**CTHT_0042390 (Small ribosomal subunit protein uS7m) in Chaetomium thermophilum**

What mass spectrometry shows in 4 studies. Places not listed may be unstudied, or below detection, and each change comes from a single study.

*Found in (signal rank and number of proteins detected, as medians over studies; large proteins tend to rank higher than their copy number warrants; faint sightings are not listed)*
- mycelium [#1200 of 3700 (1 study)]
- cultured cells [#1500 of 5000 (1 study)]

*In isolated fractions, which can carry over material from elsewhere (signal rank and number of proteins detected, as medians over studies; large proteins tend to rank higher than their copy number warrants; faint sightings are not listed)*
- cultured cells, high-molecular-weight SEC fractions [#860 of 3000 (1 study)]

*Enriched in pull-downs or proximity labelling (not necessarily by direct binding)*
- ribosome-pellet fraction of anti-FLAG pull-downs from Chaetomium thermophilum membranes | SND3-TwinStrep/CCDC47-FLAG pull-down vs wild-type control pull-down, both in the ribosome-pellet fraction | 2.1-fold (n=4)